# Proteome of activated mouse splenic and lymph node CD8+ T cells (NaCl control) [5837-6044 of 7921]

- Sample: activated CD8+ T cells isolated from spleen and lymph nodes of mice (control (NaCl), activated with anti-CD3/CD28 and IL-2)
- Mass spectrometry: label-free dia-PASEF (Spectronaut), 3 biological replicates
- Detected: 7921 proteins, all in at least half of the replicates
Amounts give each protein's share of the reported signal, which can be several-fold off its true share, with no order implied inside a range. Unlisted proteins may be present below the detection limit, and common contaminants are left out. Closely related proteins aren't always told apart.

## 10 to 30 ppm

- Alkbh8
- Fahd2a
- Ppcdc

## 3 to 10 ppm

- Abcb8
- Abraxas1
- Acox3
- Actr6
- Afdn
- Agpat2
- Agpat3
- Aktip
- Alg13
- Alg3
- Alkbh1
- Amacr
- Ankrd13c
- Ankrd49
- Ano6
- Apobr
- Appl2
- Armh3
- Atn1
- Bloc1s3
- Brf1
- Btbd9
- Cab39l
- Capn7
- Cask
- Ccdc102a
- Ccdc174
- Ccdc69
- Ccny
- Cdpf1
- Cdt1
- Cep131
- Cep162
- Clk2
- Cluap1
- Cnnm3
- Cntrob
- Coq4
- Crtc3
- Dcp1b
- Dffb
- Dhrs11
- Dhrs7b
- Diaph2
- Dmac2
- Dnajb12
- Dnajc19
- Dnajc5
- Dpp7
- Dtnbp1
- Dusp14
- Edem3
- Endov
- Entpd5
- Etv3
- Faap100
- Fam118a
- Fam20b
- Fam234b
- Fam91a1
- Fbxo30
- Fchsd1
- Fgf13
- Fibp
- Galnt3
- Garre1
- Gas2
- Gba2
- Gm49486
- Gpaa1
- Gpatch11
- Gramd1a
- Gstk1
- H2-Q8
- Hif1an
- Hmbox1
- Inip
- Ino80d
- Inpp4a
- Iqcb1
- Irf1
- Isg20
- Itm2b
- Katnb1
- Kbtbd2
- Kdm5b
- Kifc5b
- Klf16
- Lrrc20
- Man1a2
- Map3k3
- Marchf5
- Mbip
- Mettl17
- Mettl23
- Mettl25
- Mib2
- Mier2
- Mitd1
- Mlxip
- Mnd1
- Mob3c
- Mpc2
- Mrtfa
- Msh3
- Mtif3
- Mtrfr
- Mttp
- Myh1
- Mzb1
- Nek4
- Nprl3
- Nqo2
- Nr4a2
- Ntaq1
- Pabir1
- Paip2b
- Pals1
- Pbx2
- Pex13
- Pex16
- Pgghg
- Pgm2l1
- Phf21a
- Pla2g12a
- Pnrc1
- Prelid3b
- Pten
- Ptgfrn
- Ptprs
- Pwwp3a
- Pyroxd1
- Q8C3W1 (Uncharacterized protein C1orf198 homolog)
- Q9CRW3 (UPF0538 protein C2orf76 homolog)
- Rab12
- Rab22a
- Rab33b
- Rab34
- Ralgapa1
- Rbbp8
- Rbm4b
- Rbms2
- Rgp1
- Rmi2
- Runx1
- Rusf1
- Sco1
- Secisbp2l
- Selenoo
- Sell
- Serinc1
- Sgsh
- Sh3pxd2a
- Sit1
- Slc12a9
- Slc30a1
- Smcr8
- Snapc2
- Snx30
- Snx4
- Soat1
- Sos1
- Spats2
- Srf
- Ssbp1
- Ssbp4
- Taf1d
- Tanc1
- Tango2
- Tbc1d7
- Tex264
- Thap1
- Tmc6
- Tmco4
- Tmem109
- Tmem120a
- Tmem65
- Tmsb15l
- Tmx4
- Tob2
- Tom1l2
- Top1mt
- Traf3
- Trim11
- Trim30a
- Trmo
- Trnau1ap
- Ttc7a
- Ttll4
- Tyk2
- Ube3b
- Ubxn2b
- Uqcc5
- Vps41
- Wdr24
- Wdr81
- Wipf2
- Yeats2
- Zbtb33
- Zc3h10
- Zdhhc17
- Zfp644
- Zfx
- Zgrf1
- Zmat5